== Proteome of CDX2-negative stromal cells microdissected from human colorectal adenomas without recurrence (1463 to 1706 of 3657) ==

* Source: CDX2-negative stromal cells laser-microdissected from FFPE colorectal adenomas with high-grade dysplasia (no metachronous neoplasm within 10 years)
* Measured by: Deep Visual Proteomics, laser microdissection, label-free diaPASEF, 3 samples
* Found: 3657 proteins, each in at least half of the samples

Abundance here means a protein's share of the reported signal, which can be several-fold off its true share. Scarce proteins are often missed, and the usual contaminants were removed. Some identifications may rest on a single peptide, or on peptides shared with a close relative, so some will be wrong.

Xaa-Pro dipeptidase (PEPD): 93 ppm; Isocitrate dehydrogenase [NAD] subunit beta, mitochondrial (IDH3B): 93 ppm; Antigen peptide transporter 1 (TAP1): 93 ppm; N-acetyllactosaminide beta-1,3-N-acetylglucosaminyltransferase 4 (B3GNT4): 93 ppm; Phosphoribosylformylglycinamidine synthase (PFAS): 93 ppm; Mannose-1-phosphate guanylyltransferase regulatory subunit alpha (GMPPA): 93 ppm; U1 small nuclear ribonucleoprotein 70 kDa (SNRNP70): 93 ppm; Ras-related protein Ral-A (RALA): 92 ppm; Gamma-interferon-inducible protein 16 (IFI16): 92 ppm; Protein SON (SON): 92 ppm; Vacuolar protein-sorting-associated protein 25 (VPS25): 92 ppm; Exosome complex component RRP40 (EXOSC3): 92 ppm; NADH dehydrogenase [ubiquinone] iron-sulfur protein 2, mitochondrial (NDUFS2): 92 ppm; Argininosuccinate lyase (ASL): 92 ppm; START domain-containing protein 10 (STARD10): 92 ppm; Nuclear factor NF-kappa-B p105 subunit (NFKB1): 92 ppm; Opioid growth factor receptor (OGFR): 92 ppm; Asparagine--tRNA ligase, cytoplasmic (NARS1): 92 ppm; Protein unc-45 homolog A (UNC45A): 92 ppm; AP-2 complex subunit mu (AP2M1): 92 ppm; 26S proteasome non-ATPase regulatory subunit 14 (PSMD14): 92 ppm; Signal peptide peptidase (HM13): 92 ppm; Methionine--tRNA ligase, cytoplasmic (MARS1): 91 ppm; Charged multivesicular body protein 4b (CHMP4B): 91 ppm; Adenylosuccinate synthetase isozyme 2 (ADSS2): 91 ppm; Kinesin-1 heavy chain (KIF5B): 91 ppm; Synaptosomal-associated protein 29 (SNAP29): 91 ppm; Retinol-binding protein 1 (RBP1): 91 ppm; NADH dehydrogenase [ubiquinone] 1 beta subcomplex subunit 10 (NDUFB10): 91 ppm.
Endophilin-B2 (SH3GLB2): 91 ppm; NADPH:adrenodoxin oxidoreductase, mitochondrial (FDXR): 91 ppm; 26S proteasome regulatory subunit 10B (PSMC6): 91 ppm; E3 ubiquitin-protein ligase UBR4 (UBR4): 91 ppm; FACT complex subunit SSRP1 (SSRP1): 91 ppm; BolA-like protein 2 (BOLA2): 90 ppm; Cytoplasmic dynein 1 intermediate chain 2 (DYNC1I2): 90 ppm; Dedicator of cytokinesis protein 2 (DOCK2): 90 ppm; SWI/SNF-related matrix-associated actin-dependent regulator of chromatin subfamily A member 5 (SMARCA5): 90 ppm; Vacuolar protein sorting-associated protein 52 homolog (VPS52): 90 ppm; Transmembrane protein 11, mitochondrial (TMEM11): 90 ppm; Thy-1 membrane glycoprotein (THY1): 90 ppm; Nucleolar RNA helicase 2 (DDX21): 90 ppm; Ras-related protein Rab-35 (RAB35): 90 ppm; Flotillin-2 (FLOT2): 90 ppm; Dynamin-like GTPase OPA1, mitochondrial (OPA1): 90 ppm; High mobility group protein HMG-I/HMG-Y (HMGA1): 90 ppm; Protein dpy-30 homolog (DPY30): 89 ppm; Heat shock protein 105 kDa (HSPH1): 89 ppm; Ras-related protein Rab-27A (RAB27A): 89 ppm; Density-regulated protein (DENR): 89 ppm; Phenylalanine--tRNA ligase alpha subunit (FARSA): 89 ppm; Parathymosin (PTMS): 89 ppm, detected in 2 of 3; RNA-binding protein 10 (RBM10): 89 ppm; Immunoglobulin kappa variable 4-1 (IGKV4-1): 89 ppm; Protein CutA (CUTA): 89 ppm; FHL2: 89 ppm; Long-chain-fatty-acid--CoA ligase 5 (ACSL5): 89 ppm; RNA-binding protein 8A (RBM8A): 89 ppm.
Serpin B5 (SERPINB5): 89 ppm; Unconventional myosin-Ia (MYO1A): 89 ppm; 26S proteasome non-ATPase regulatory subunit 8 (PSMD8): 89 ppm; Aldehyde dehydrogenase family 16 member A1 (ALDH16A1): 89 ppm; Desmoglein-2 (DSG2): 89 ppm; S phase cyclin A-associated protein in the endoplasmic reticulum (SCAPER): 89 ppm; Complex I assembly factor ACAD9, mitochondrial (ACAD9): 89 ppm; Cytosolic acyl coenzyme A thioester hydrolase (ACOT7): 89 ppm; Tyrosine-protein phosphatase non-receptor type 11 (PTPN11): 88 ppm; Phosphatidylinositol 5-phosphate 4-kinase type-2 alpha (PIP4K2A): 88 ppm; U4/U6 small nuclear ribonucleoprotein Prp31 (PRPF31): 88 ppm; Ubiquitin carboxyl-terminal hydrolase (UCHL5): 88 ppm; Phosphatidylinositol-3-phosphatase SAC1 (SACM1L): 88 ppm; Protein transport protein Sec23B (SEC23B): 88 ppm; Immunoglobulin heavy variable 5-51 (IGHV5-51): 88 ppm; N-acetylglucosamine-6-sulfatase (GNS): 88 ppm; Metastasis-associated protein MTA2 (MTA2): 88 ppm; Short/branched chain specific acyl-CoA dehydrogenase, mitochondrial (ACADSB): 88 ppm; Immunoglobulin-binding protein 1 (IGBP1): 88 ppm; Heterogeneous nuclear ribonucleoprotein A0 (HNRNPA0): 88 ppm; U4/U6 small nuclear ribonucleoprotein Prp4 (PRPF4): 88 ppm; ADP-ribosylation factor GTPase-activating protein 2 (ARFGAP2): 88 ppm; Protein FMC1 homolog (FMC1): 88 ppm; Deoxyribose-phosphate aldolase (DERA): 88 ppm; Tyrosine-protein kinase BAZ1B (BAZ1B): 88 ppm; Complement component C9 (C9): 87 ppm; Flap endonuclease 1 (FEN1): 87 ppm; 26S proteasome non-ATPase regulatory subunit 7 (PSMD7): 87 ppm; Myosin light chain 1/3, skeletal muscle isoform (MYL1): 87 ppm.
DNA-directed RNA polymerases I and III subunit RPAC2 (POLR1D): 87 ppm; Cathelicidin antimicrobial peptide (CAMP): 87 ppm; Serrate RNA effector molecule homolog (SRRT): 87 ppm; Tyrosine-protein phosphatase non-receptor type 20 (PTPN20): 87 ppm; Exportin-1 (XPO1): 87 ppm; Histamine N-methyltransferase (HNMT): 87 ppm; Transmembrane emp24 domain-containing protein 2 (TMED2): 87 ppm; SUN domain-containing protein 2 (SUN2): 86 ppm; Carbonic anhydrase 2 (CA2): 86 ppm; Muscleblind-like protein 1 (MBNL1): 86 ppm; SWI/SNF-related matrix-associated actin-dependent regulator of chromatin subfamily E member 1 (SMARCE1): 86 ppm; Tumor susceptibility gene 101 protein (TSG101): 86 ppm; Very-long-chain 3-oxoacyl-CoA reductase (HSD17B12): 86 ppm; 1-phosphatidylinositol 4,5-bisphosphate phosphodiesterase eta-1 (PLCH1): 86 ppm; Translation initiation factor eIF2B subunit epsilon (EIF2B5): 86 ppm; Integrin beta (ITGB2): 86 ppm; Tubulin--tyrosine ligase-like protein 12 (TTLL12): 86 ppm; Zinc finger protein 592 (ZNF592): 86 ppm; Histone H2A type 2-C (H2AC20): 86 ppm; Glutaredoxin-3 (GLRX3): 86 ppm; Ran-specific GTPase-activating protein (RANBP1): 86 ppm; 2-oxoisovalerate dehydrogenase subunit alpha, mitochondrial (BCKDHA): 86 ppm; Protein kinase C beta type (PRKCB): 86 ppm; Probable ATP-dependent RNA helicase DDX6 (DDX6): 86 ppm; Isochorismatase domain-containing protein 1 (ISOC1): 86 ppm; ATP-dependent 6-phosphofructokinase, platelet type (PFKP): 86 ppm; Heterogeneous nuclear ribonucleoprotein L-like (HNRNPLL): 85 ppm; Guanine nucleotide exchange factor MSS4 (RABIF): 85 ppm; 26S proteasome non-ATPase regulatory subunit 1 (PSMD1): 85 ppm.
E3 ubiquitin-protein ligase RBX1 (RBX1): 85 ppm; Apoptosis regulator BAX (BAX): 85 ppm; V-type proton ATPase subunit H (ATP6V1H): 85 ppm; Complement component C8 alpha chain (C8A): 85 ppm; Protein scribble homolog (SCRIB): 85 ppm; Calcyclin-binding protein (CACYBP): 85 ppm; Laminin subunit alpha-5 (LAMA5): 85 ppm; Guanine nucleotide-binding protein G(I)/G(S)/G(O) subunit gamma-12 (GNG12): 85 ppm; RNA transcription, translation and transport factor protein (RTRAF): 85 ppm; Selenide, water dikinase 1 (SEPHS1): 85 ppm; Leucine--tRNA ligase, cytoplasmic (LARS1): 85 ppm; 26S proteasome regulatory subunit 8 (PSMC5): 85 ppm; Vacuolar protein sorting-associated protein 29 (VPS29): 85 ppm; ATP-binding cassette sub-family F member 1 (ABCF1): 85 ppm; Small nuclear ribonucleoprotein-associated proteins B and B' (SNRPB): 85 ppm; Beta-2-syntrophin (SNTB2): 85 ppm; Acylamino-acid-releasing enzyme (APEH): 85 ppm; AP-1 complex subunit gamma-1 (AP1G1): 84 ppm; Retinol dehydrogenase 14 (RDH14): 84 ppm; dCTP pyrophosphatase 1 (DCTPP1): 84 ppm; Zinc finger CCCH-type antiviral protein 1 (ZC3HAV1): 84 ppm; Twinfilin-1 (TWF1): 84 ppm; Protein MAL2 (MAL2): 84 ppm; eIF5-mimic protein 2 (BZW1): 84 ppm; La-related protein 1 (LARP1): 84 ppm; Reticulophagy regulator 3 (RETREG3): 84 ppm; Villin-1 (VIL1): 84 ppm; Complement C1q subcomponent subunit C (C1QC): 84 ppm; Glutathione peroxidase 2 (GPX2): 84 ppm.
Endoplasmic reticulum metallopeptidase 1 (ERMP1): 84 ppm; Charged multivesicular body protein 2b (CHMP2B): 83 ppm; Putative nucleoside diphosphate kinase (NME2P1): 83 ppm; Lysophosphatidylcholine acyltransferase 2 (LPCAT2): 83 ppm; Cytochrome b-c1 complex subunit 7 (UQCRB): 83 ppm; Signal recognition particle receptor subunit alpha (SRPRA): 83 ppm; Transcription factor CP2-like protein 1 (TFCP2L1): 83 ppm; N-acylneuraminate cytidylyltransferase (CMAS): 83 ppm; Activator of 90 kDa heat shock protein ATPase homolog 1 (AHSA1): 83 ppm; Plastin-1 (PLS1): 83 ppm; Tax1-binding protein 3 (TAX1BP3): 83 ppm; Glycogenin-1 (GYG1): 83 ppm; Serine/threonine-protein phosphatase PP1-beta catalytic subunit (PPP1CB): 83 ppm; Nuclear migration protein nudC (NUDC): 83 ppm; Ras GTPase-activating protein-binding protein 1 (G3BP1): 83 ppm; BTB/POZ domain-containing protein KCTD14 (KCTD14): 82 ppm; SUMO-activating enzyme subunit 2 (UBA2): 82 ppm; C4b-binding protein alpha chain (C4BPA): 82 ppm; Apolipoprotein B-100 (APOB): 82 ppm; Cell division control protein 42 homolog (CDC42): 82 ppm; Thioredoxin-like protein 1 (TXNL1): 82 ppm; CCR4-NOT transcription complex subunit 4 (CNOT4): 82 ppm; Mitochondrial inner membrane m-AAA protease component AFG3L2 (AFG3L2): 82 ppm; Sec1 family domain-containing protein 1 (SCFD1): 82 ppm; Thioredoxin-related transmembrane protein 4 (TMX4): 82 ppm; Serine/threonine-protein phosphatase PP1-gamma catalytic subunit (PPP1CC): 82 ppm; H/ACA ribonucleoprotein complex subunit 1 (GAR1): 82 ppm; RasGAP-activating-like protein 1 (RASAL1): 82 ppm; Cytochrome c oxidase subunit 7A2-like, mitochondrial (COX7A2L): 82 ppm.
Peptidyl-prolyl cis-trans isomerase E (PPIE): 82 ppm; Proto-oncogene tyrosine-protein kinase Src (SRC): 82 ppm; Sphingosine-1-phosphate lyase 1 (SGPL1): 81 ppm; Sorting nexin-9 (SNX9): 81 ppm; Arylsulfatase A (ARSA): 81 ppm; Ensconsin (MAP7): 81 ppm; 40S ribosomal protein S15 (RPS15): 81 ppm; CD48 antigen (CD48): 81 ppm; Structural maintenance of chromosomes protein (SMC1A): 81 ppm; Glutathione S-transferase Mu 3 (GSTM3): 81 ppm; LEM domain-containing protein 2 (LEMD2): 81 ppm; BUB3-interacting and GLEBS motif-containing protein ZNF207 (ZNF207): 81 ppm; Polyadenylate-binding protein-interacting protein 1 (PAIP1): 81 ppm; Erlin-2 (ERLIN2): 81 ppm; Disks large homolog 1 (DLG1): 81 ppm; Mesencephalic astrocyte-derived neurotrophic factor (MANF): 81 ppm; Ras-related protein Ral-B (RALB): 81 ppm; Heme-binding protein 1 (HEBP1): 81 ppm; THO complex subunit 4 (ALYREF): 80 ppm; Nuclear pore complex protein Nup107 (NUP107): 80 ppm; Nuclear transcription factor Y subunit gamma (NFYC): 80 ppm; Cytoplasmic aconitate hydratase (ACO1): 80 ppm; Protein disulfide-isomerase TMX3 (TMX3): 80 ppm; Transmembrane 9 superfamily member 4 (TM9SF4): 80 ppm; Large ribosomal subunit protein eL38 (RPL38): 80 ppm; Rho guanine nucleotide exchange factor 7 (ARHGEF7): 80 ppm; Pre-mRNA-splicing factor SPF27 (BCAS2): 80 ppm; Guanylate-binding protein 1 (GBP1): 80 ppm; U6 snRNA-associated Sm-like protein LSm6 (LSM6): 80 ppm.
Plasminogen receptor (KT) (PLGRKT): 80 ppm; Insulin-like growth factor 2 mRNA-binding protein 2 (IGF2BP2): 80 ppm; Ubiquinone biosynthesis monooxygenase COQ6, mitochondrial (COQ6): 80 ppm; Immunoglobulin lambda variable 3-21 (IGLV3-21): 80 ppm; Phosphomevalonate kinase (PMVK): 80 ppm; Integrin alpha-2 (ITGA2): 80 ppm; Thrombospondin-1 (THBS1): 80 ppm; Aminopeptidase N (ANPEP): 80 ppm; RNA-binding protein 4 (RBM4): 79 ppm; Thiol S-methyltransferase TMT1A (TMT1A): 79 ppm; Poly(U)-binding-splicing factor PUF60 (PUF60): 79 ppm; Sorting nexin-1 (SNX1): 79 ppm; DBI: 79 ppm; Immunoglobulin kappa variable 3D-15 (IGKV3D-15): 79 ppm; Sideroflexin-1 (SFXN1): 79 ppm; Clathrin light chain B (CLTB): 79 ppm; Regulation of nuclear pre-mRNA domain-containing protein 1B (RPRD1B): 79 ppm; Dynactin subunit 2 (DCTN2): 79 ppm; Eukaryotic translation initiation factor 3 subunit D (EIF3D): 79 ppm; 7-dehydrocholesterol reductase (DHCR7): 78 ppm; NADH dehydrogenase [ubiquinone] flavoprotein 3, mitochondrial (NDUFV3): 78 ppm; E3 ubiquitin-protein ligase HUWE1 (HUWE1): 78 ppm; NADH dehydrogenase [ubiquinone] flavoprotein 2, mitochondrial (NDUFV2): 78 ppm; UDP-glucose 4-epimerase (GALE): 78 ppm; RNA-binding protein with serine-rich domain 1 (RNPS1): 78 ppm; Ribosome-recycling factor, mitochondrial (MRRF): 78 ppm; Small COPII coat GTPase SAR1A (SAR1A): 78 ppm; CDKN2A-interacting protein (CDKN2AIP): 78 ppm; Immunoglobulin heavy variable 3/OR15-7 (pseudogene) (IGHV3OR15-7): 78 ppm.
Serine/threonine-protein kinase 4 (STK4): 78 ppm; Transmembrane emp24 domain-containing protein 4 (TMED4): 78 ppm; DNA topoisomerase 2-beta (TOP2B): 78 ppm; Ras and EF-hand domain-containing protein (RASEF): 78 ppm; Phostensin (PPP1R18): 78 ppm; Cyclin-dependent kinase inhibitor 1B (CDKN1B): 78 ppm; Protein POF1B (POF1B): 78 ppm; Splicing factor 3A subunit 1 (SF3A1): 78 ppm; Utrophin (UTRN): 78 ppm; Small ribosomal subunit protein mS23 (MRPS23): 78 ppm; Inactive tyrosine-protein kinase 7 (PTK7): 78 ppm; Nicastrin (NCSTN): 78 ppm.